**lgt, Phosphatidylglycerol--prolipoprotein diacylglyceryl transferase, Staphylococcus aureus**

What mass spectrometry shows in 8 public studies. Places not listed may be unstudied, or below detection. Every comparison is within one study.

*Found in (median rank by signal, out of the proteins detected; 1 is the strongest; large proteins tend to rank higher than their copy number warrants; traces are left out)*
• cultured cells: no. 910 of 1600 (7 studies, 510 to 1100)

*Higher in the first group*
• Staphylococcus aureus JE2 (MRSA) cultures grown on agar; growth on bovine serum vs growth on BHI: 1.8-fold (n=5)

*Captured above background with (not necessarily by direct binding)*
• Staphylococcus aureus USA300 Lac (JE2) cells, UV-irradiated, biotin-clicked and streptavidin-enriched; 6 µM L15 probe vs DMSO: 2.5-fold (n=4)